**FAD synthase (Flad1), Mus musculus [Q8R123]**

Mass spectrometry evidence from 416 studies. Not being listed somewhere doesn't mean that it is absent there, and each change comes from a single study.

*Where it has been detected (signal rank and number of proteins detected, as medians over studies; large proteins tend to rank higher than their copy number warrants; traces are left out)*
- blood myeloid cells; no. 370 of 6000 (1 study)
- small intestine epithelium; no. 580 of 4900 (1 study)
- adipose tissue; no. 1200 of 6500 (1 study)
- MIN6 cells; no. 1400 of 8300 (1 study)
- cardiomyocytes; no. 1400 of 5800 (2 studies, 1300 to 1600)
- nucleus accumbens; no. 1400 of 5400 (1 study)
- sperm; no. 1300 of 4200 (3 studies, 1100 to 1400)
- thalamus; no. 1900 of 8800 (1 study)
- brown adipose tissue; no. 1400 of 4600 (9 studies, middle half 1300 to 1500)
- heart left ventricle; no. 1300 of 4200 (5 studies, 810 to 1900)
- nucleus pulposus; no. 1500 of 4300 (1 study)
- heart; no. 1500 of 4200 (25 studies, middle half 1200 to 1600)
- liver; no. 1600 of 5100 (75 studies, middle half 1300 to 1900)
- left ventricle; no. 1600 of 4900 (4 studies, 1400 to 2000)
- hepatocytes; no. 1600 of 4900 (4 studies, 1000 to 2000)
- late 2-cell embryo; no. 1700 of 5200 (2 studies, 1600 to 1800)
- pancreatic islets; no. 2000 of 7200 (4 studies, 1400 to 3100)
- spinal cord; no. 1800 of 5400 (2 studies, 1600 to 1900)
- diaphragm; no. 1900 of 6100 (1 study)
- immortalized macrophages; no. 1700 of 4900 (1 study)
- right ventricle; no. 1700 of 4900 (3 studies, 1500 to 2100)
- skeletal muscle; no. 1500 of 3800 (9 studies, middle half 1400 to 2200)
- MII oocytes; no. 1800 of 5200 (3 studies, 1300 to 2100)
- muscle; no. 1500 of 3500 (1 study)
- epididymal white adipose tissue; no. 2000 of 6200 (3 studies, 1700 to 2300)
- late 1-cell embryo; no. 1900 of 5200 (2 studies, 1800 to 2000)
- 2-cell embryo; no. 1200 of 2200 (1 study)
- proximal colon; no. 2100 of 5900 (1 study)
- distal colon; no. 2100 of 6000 (1 study)
- 1-cell embryo; no. 1300 of 2500 (1 study)
- lens fiber cells; no. 1300 of 2300 (1 study)
- kidney tubules; no. 2200 of 6100 (2 studies, 2000 to 2300)
- full-grown oocytes; no. 1600 of 3200 (2 studies, 1300 to 1800)
- rectus femoris muscle; no. 1400 of 2700 (1 study)
- hippocampal neurons; no. 2500 of 8000 (1 study)
- saliva; no. 1500 of 2700 (1 study)
- left atrium; no. 2100 of 5300 (2 studies, 1900 to 2200)
- forebrain; no. 2500 of 7600 (1 study)
- cerebral cortex; no. 2300 of 6500 (8 studies, middle half 1800 to 2800)
- oocytes and preimplantation embryos; no. 1500 of 2600 (1 study)
- skeletal muscle fibers; no. 1200 of 1800 (1 study)
- activated B cells; no. 2600 of 7800 (2 studies, 2100 to 3000)
- hypothalamus; no. 2300 of 6200 (6 studies, 950 to 3200)
- midbrain; no. 2100 of 5100 (1 study)
- ventral tegmental area; no. 1700 of 3200 (1 study)
- testis; no. 2500 of 7200 (5 studies, 2100 to 5200)
- small intestine; no. 2400 of 6900 (1 study)
- primary hepatocytes; no. 2100 of 4900 (2 studies, 990 to 3200)
- brain; no. 2300 of 5800 (33 studies, middle half 1900 to 2600)
- right atrium; no. 2200 of 5500 (2 studies, 2000 to 2400)
- heart infarct border zone; no. 1600 of 2900 (1 study)
- colon epithelial cells; no. 2500 of 6800 (3 studies, 2200 to 2500)
- soleus muscle; no. 2100 of 4800 (5 studies, 1400 to 2400)
- striatum; no. 2300 of 5700 (7 studies, 1800 to 3200)
- ileum; no. 2400 of 6100 (1 study)
- quadriceps muscle; no. 2000 of 4200 (2 studies, 1400 to 2600)
- subcutaneous adipose tissue; no. 2500 of 6200 (2 studies, 1900 to 3100)
- corpus callosum; no. 2200 of 5100 (2 studies, 2200 to 2300)
- gonadal white adipocytes; no. 2800 of 7600 (1 study)
- gastrocnemius muscle; no. 1900 of 3400 (5 studies, 1300 to 2700)
- kidney; no. 2400 of 5800 (19 studies, middle half 2200 to 3200)
- lung fibroblasts; no. 2700 of 7100 (1 study)
- gastric epithelial cells; no. 2100 of 4400 (1 study)
- subcutaneous white adipose tissue; no. 2600 of 6100 (3 studies, 2000 to 4000)
- colon; no. 3000 of 8200 (4 studies, 1500 to 5000)
- AML cells; no. 2500 of 5600 (1 study)
- tibialis anterior muscle; no. 1600 of 2500 (2 studies, 1400 to 1900)
- cancer-associated fibroblasts; no. 2400 of 5500 (1 study)
- reticulocytes; no. 1700 of 2500 (1 study)
- Paneth cells; no. 2300 of 4600 (1 study)
- B cells; no. 2800 of 6800 (2 studies, 2600 to 2900)
- primary myoblasts; no. 2600 of 6000 (1 study)
- oocytes; no. 2000 of 3600 (3 studies, 45 to 2100)
- cortex; no. 2500 of 5400 (2 studies, 2500 to 2600)
- lens; no. 1900 of 3100 (2 studies, 1800 to 2000)
- prefrontal cortex; no. 2700 of 6200 (3 studies, 1100 to 3000)
- round spermatids; no. 2800 of 6100 (2 studies, 2200 to 3300)
- NSC-34 cells; no. 2800 of 6300 (1 study)
- blastocyst; no. 2500 of 5100 (2 studies, 2300 to 2700)
- Paneth cells (Mus musculus with Salmonella enterica); no. 2400 of 4600 (1 study)
- visceral adipose tissue; no. 2800 of 6300 (2 studies, 2600 to 3100)
- cultured hippocampal neurons; no. 2400 of 4400 (1 study)
- mini-oocytes; no. 2800 of 6000 (1 study)
- immortalized bone marrow-derived macrophages; no. 2900 of 6300 (1 study)
- submandibular gland; no. 2300 of 3900 (1 study)
- spleen B cells; no. 2800 of 5900 (2 studies, 2700 to 3000)
- hippocampus; no. 2600 of 5000 (25 studies, middle half 2100 to 2800)
- N9 microglia; no. 3000 of 6300 (1 study)
- spinal cord macrophages; no. 3400 of 8400 (1 study)
- BV-2 cells; no. 3200 of 7100 (2 studies, 2400 to 4000)
- dorsal root ganglion; no. 3300 of 7900 (3 studies, 3200 to 3800)
- activated CD4+ T cells; no. 2500 of 4400 (1 study)
- frontal cortex; no. 2800 of 5400 (2 studies, 2000 to 3600)
- thoracic aorta; no. 3400 of 7900 (1 study)
- colon epithelium (Mus musculus with Citrobacter rodentium); no. 3000 of 6300 (1 study)
- CD4+ T cells; no. 3200 of 7100 (5 studies, 2700 to 5000)
- alveolar macrophages; no. 2400 of 4000 (1 study)
- pancreas; no. 3300 of 7400 (2 studies, 2800 to 3800)
- primary neurons; no. 3700 of 9200 (1 study)
- sciatic nerve; no. 3300 of 7000 (3 studies, 2800 to 4700)
- cerebellum; no. 3200 of 6600 (5 studies, 1900 to 4000)
- dentate gyrus; no. 2700 of 4700 (1 study)
- pelvis; no. 3100 of 6100 (1 study)
- intestinal epithelial cells; no. 3400 of 7300 (1 study)
- spleen T cells; no. 2300 of 3300 (1 study)
- tenocytes; no. 3100 of 6200 (1 study)
- osteoclasts; no. 2400 of 3400 (1 study)
- lymph node T cells; no. 3400 of 7000 (1 study)
- Neuro-2a cells; no. 3500 of 7200 (2 studies, 2300 to 4700)
- preosteoclasts; no. 3100 of 5600 (1 study)
- naive CD4+ T cells; no. 2800 of 4500 (1 study)
- embryonic stem cells; no. 3500 of 7200 (6 studies, 2600 to 4600)
- spermatogonia; no. 3600 of 7300 (1 study)
- sublingual gland; no. 2600 of 3900 (1 study)
- cortical neurons; no. 3400 of 6500 (4 studies, 2500 to 3700)
- podocytes; no. 3600 of 7400 (1 study)
- iKras PDAC cells; no. 3000 of 5100 (1 study)
- forearm bone; no. 3400 of 6400 (1 study)
- retina; no. 3400 of 6500 (4 studies, 3000 to 4900)
- spleen; no. 3700 of 7500 (9 studies, middle half 2500 to 4000)
- microglia; no. 3400 of 6300 (5 studies, 730 to 4700)
- CD8+ T cells; no. 3600 of 7100 (7 studies, 1700 to 5200)
- natural killer cells; no. 2900 of 4600 (2 studies, 2800 to 2900)
- cortical astrocytes; no. 3500 of 6500 (1 study)
- RAW264.7 cells; no. 3200 of 5300 (3 studies, 2800 to 3500)
- intestine; no. 3800 of 7600 (3 studies, 2300 to 5200)
- MH22a cells; no. 3500 of 6300 (1 study)
- mIMCD3 cells; no. 3300 of 5400 (1 study)
- marginal zone B cells; no. 3100 of 4900 (1 study)
- splenic marginal zone B cells; no. 3100 of 4900 (1 study)
- Th2 cells; no. 3800 of 7200 (2 studies, 3300 to 4300)
- LM3 cells; no. 3400 of 5800 (1 study)
- blood progenitor cells; no. 4100 of 8300 (1 study)
- cecum; no. 2900 of 4200 (1 study)
- cytotoxic T cells; no. 3700 of 6700 (4 studies, 1800 to 3800)
- cortical neurons (Mus musculus with West Nile virus); no. 3200 of 4800 (1 study)
- astrocytes; no. 3800 of 6800 (2 studies, 3500 to 4100)
- neural retina; no. 3600 of 6200 (2 studies, 3000 to 4200)
- lung; no. 4200 of 8200 (6 studies, 2100 to 5600)
- calvaria; no. 3100 of 4600 (1 study)
- MutuDC cells; no. 3700 of 6400 (1 study)
- cultured microglia; no. 3900 of 7000 (1 study)
- thymus; no. 4100 of 7900 (2 studies, 3900 to 4300)
- activated splenocytes; no. 3300 of 5000 (1 study)
- bone marrow-derived macrophages; no. 3800 of 6400 (4 studies, 3500 to 4100)
- lung tumor; no. 3500 of 5500 (1 study)
- ovary; no. 4200 of 7900 (1 study)
- B16 cells; no. 3600 of 5600 (1 study)
- glomeruli; no. 4700 of 9700 (1 study)
- IMG microglial cells; no. 4200 of 7700 (2 studies, 4000 to 4400)
- embryonic cerebral cortex; no. 3800 of 6200 (2 studies, 3700 to 3800)
- gonadal adipose tissue; no. 3800 of 6400 (1 study)
- spermatocytes; no. 4000 of 7000 (1 study)
- femur; no. 3800 of 6200 (1 study)
- T cells; no. 3800 of 6100 (3 studies, 2400 to 3900)
- spinal cord neural stem cells; no. 3600 of 5400 (1 study)
- hematopoietic progenitor cells; no. 4000 of 6600 (1 study)
- brain endothelial cells; no. 4200 of 7200 (1 study)
- bone marrow; no. 4300 of 7600 (2 studies, 4200 to 4500)
- paw skin; no. 4100 of 6900 (2 studies, 4100 to 4200)
- Ba/F3 cells; no. 3800 of 5700 (1 study)
- CGR8 cells; no. 3900 of 6000 (1 study)
- pancreatic cancer cells; no. 4300 of 7100 (1 study)
- γδT17 cells; no. 4100 of 6100 (1 study)
- kidney glomerulus; no. 4900 of 8800 (1 study)
- embryonic fibroblasts; no. 4400 of 6900 (10 studies, middle half 4200 to 5100)
- neural progenitor cells; no. 4200 of 6300 (1 study)
- J774A.1 cells; no. 4100 of 5900 (1 study)
- peritoneal macrophages; no. 4500 of 6800 (1 study)
- B16-F10 cells; no. 4700 of 7400 (1 study)
- C2C12 cells; no. 4600 of 7200 (1 study)
- liver sinusoidal endothelial cells; no. 4500 of 6500 (1 study)
- stomach; no. 5000 of 7700 (3 studies, 4200 to 5300)
- muscle stem cells; no. 4700 of 6900 (1 study)
- ML-1 cells; no. 4800 of 7000 (1 study)
- embryo head; no. 5100 of 7400 (1 study)
- Hepa 1-6 cells; no. 5200 of 7800 (1 study)

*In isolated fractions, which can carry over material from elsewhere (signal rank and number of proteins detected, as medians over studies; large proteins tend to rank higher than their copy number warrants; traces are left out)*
- brown adipose tissue, mitochondria; no. 620 of 4300 (1 study)
- gastrocnemius muscle, soluble fraction; no. 890 of 4300 (1 study)
- heart left ventricle, soluble fraction; no. 910 of 3800 (1 study)
- heart, mitochondria; no. 890 of 3000 (1 study)
- brown adipocytes, mitochondria; no. 930 of 3200 (1 study)
- liver, nuclear extract; no. 1300 of 6500 (1 study)
- liver, cytoplasm; no. 1500 of 6600 (1 study)
- heart, membranes; no. 1300 of 4900 (1 study)
- kidney, nuclear extract; no. 1700 of 7200 (1 study)
- hippocampus, synaptosomes; no. 1400 of 4800 (1 study)
- cerebral cortex, synaptosomes; no. 1400 of 4800 (1 study)
- cerebral cortex, synaptoneurosomes; no. 1900 of 8600 (1 study)

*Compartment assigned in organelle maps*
- cytoplasm; liver

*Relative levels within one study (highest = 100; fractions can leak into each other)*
- liver 100, brain 51, kidney 50
- BV-2 cells 100, cultured microglia 27, microglia 18
- liver 100, kidney 79, brain 40
- fractions of 4T1 cells: blebbisomes 100, motile vesicles 44, large extracellular vesicles 44, 2800 g pellet 34, down to small extracellular vesicles 22

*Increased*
- 4 weeks vs 1 week of age [brain of C57BL/6J mice]: 1.6x (n=9)
- Ctu1 knockout vs control, both with 50 nM rapamycin [mouse EPP2 pancreatic cancer cells with doxycycline-induced Cas9]: 1.6x (n=5)
- Elp3 knockout vs control, both with 50 nM rapamycin [mouse EPP2 pancreatic cancer cells with doxycycline-induced Cas9]: 1.5x (n=5)
- 50 nM rapamycin (40 h) vs DMSO in Ctu1 knockout cells [mouse EPP2 pancreatic cancer cells with doxycycline-induced Cas9]: 1.6x (n=5)
- Tfam knockout vs control [Percoll-purified mitochondria from hearts of mice]: 1.6x (n=2)
- differentiated enterocyte-like state (Wnt inhibition with IWP-2) vs crypt-like state (Wnt stimulation with CHIR99021) [mini-gut organoids grown from mouse Lgr5+ intestinal stem cells in Matrigel]: 1.8x (n=3)
- differentiated (Wnt inhibition, IWP-2) vs crypt-like (Wnt stimulation, CHIR99021) [mini-gut organoids grown in Matrigel from mouse Lgr5+ intestinal stem cells]: 1.7x (n=3)
- 4 weeks vs 1 week of age [kidney of C57BL/6J mice]: 1.6x (n=10)
- NPLC0393 vs no NPLC0393, both with CCl4 [liver of male C57BL/6 mice]: 1.6x (n=3)
- 4 weeks vs 1 week of age [liver of C57BL/6J mice]: 1.7x (n=10)

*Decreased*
- activated vs naive [primary B cells from mouse lymph nodes]: 2x (n=3)
- anti-CD40 + IL-4 (40 h) vs naive [B cells purified from lymph nodes of adult C57BL/6 mice]: 2x (n=3)
- anti-IgM (40 h) vs naive [B cells purified from lymph nodes of adult C57BL/6 mice]: 1.7x (n=3)
- anti-IgM + anti-CD40 (40 h) vs naive [B cells purified from lymph nodes of adult C57BL/6 mice]: 1.7x (n=3)
- anti-IgM + anti-CD40 + IL-4 (40 h) vs naive [B cells purified from lymph nodes of adult C57BL/6 mice]: 1.9x (n=3)
- anti-IgM + IL-4 (40 h) vs naive [B cells purified from lymph nodes of adult C57BL/6 mice]: 1.9x (n=3)
- Compound 27 Elovl1 inhibitor (7 days) vs vehicle [membrane fraction of bone marrow cells from INR leukemic mice co-cultured with bone marrow endothelial cells]: 1.5x (n=3)
- CD3/CD28 stimulation for 48 h vs not stimulated, Foxk1 knockout [CD8+ T cells from wild-type mice]: 1.6x (n=4)
- Citrobacter rodentium infection (14 days) vs uninfected, in epithelial Dhps-deleted mice [isolated colonic epithelial cells of mice]: 3.9x (n=3)
- wild-type C. rodentium-attached cells (6 dpi) vs uninfected [EpCAM+ colonic epithelial cells sorted from distal colon of C57BL/6 mice]: 1.4x (n=3)
- 4 weeks high-fat diet then 4 weeks chow vs 8 weeks regular chow [epididymal visceral white adipose tissue of mice]: 2.6x (n=5)
- 48 h vs 0 h [mouse embryonic stem cell-derived gastruloids]: 1.6x (n=3)
- 72 h vs 0 h [mouse embryonic stem cell-derived gastruloids]: 1.6x (n=3)
- 96 h vs 0 h [mouse embryonic stem cell-derived gastruloids]: 1.8x (n=3)
- AAV wild-type Rbm20 vs PBS, in wild-type mice [hearts of mice]: 1.4x (n=4)
- LPS (6 h) vs untreated [immortalized mouse macrophages (wild type)]: 1.9x (n=3)
- LPS (24 h) vs untreated [immortalized mouse macrophages (wild type)]: 1.7x (n=3)
- LPS (6 h) vs untreated, in MARCKS knockout cells [immortalized mouse macrophages with CRISPR MARCKS knockout]: 1.5x (n=3)
- unilateral ureteral obstruction vs sham operation [kidney of adult mice]: quantified only in Sham (n=5)
- DEN-induced tumor vs nontumor tissue of DEN-treated mice [mitochondria isolated from liver of adult C3H/HeJ mice]: 1.8x (n=9)
- CCl4 vs olive oil control [liver of male C57BL/6 mice]: 1.6x (n=3)
- hepatocyte Tsc1 knockout with RagA GTP vs wild type [livers of adult female mice after 24 h fasting]: 1.3x (n=4)
- osmotic stress (sucrose 450 mosm/L, 24 h) vs control medium, both Bpgm knockdown [mouse embryonic fibroblast (MEF) cells]: quantified only in siBPGM control (n=5)
- 4F mini-oocytes (day 21) vs in vivo fully grown oocytes [oocyte-like cells (mini-oocytes) induced in culture from mouse embryonic stem cells vs fully grown oocytes collected from ovaries of mice]: 2x (n=3)
- 8F mini-oocytes (day 21) vs in vivo fully grown oocytes [oocyte-like cells (mini-oocytes) induced in culture from mouse embryonic stem cells vs fully grown oocytes collected from ovaries of mice]: 1.8x (n=3)
- Pkp2 conditional knockout vs control [right ventricle of mice]: 1.4x (n=5)

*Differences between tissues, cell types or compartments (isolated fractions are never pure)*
- isolated brain endothelial cells vs full brain tissue [Mus musculus]: 4.1x lower (n=4)
- kidney vs brain [Mus musculus]: 1.9x higher (n=2)
- liver vs brain [Mus musculus]: 2x higher (n=2)
- liver vs brain [Mus musculus]: 2.5x higher (n=2)
- lung vs liver, ZT7 [Mus musculus nuclear extract]: 4.9x lower (n=3)
- lung vs liver, ZT10 [Mus musculus nuclear extract]: 5.7x lower (n=3)

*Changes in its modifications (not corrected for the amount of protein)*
- S468 phosphorylation (Q8R123): 32 °C vs 37 °C, both in 350 mOsm/l medium [quiescent primary lung fibroblasts from mice, grown to confluence in culture]: 1.4x higher (n=2)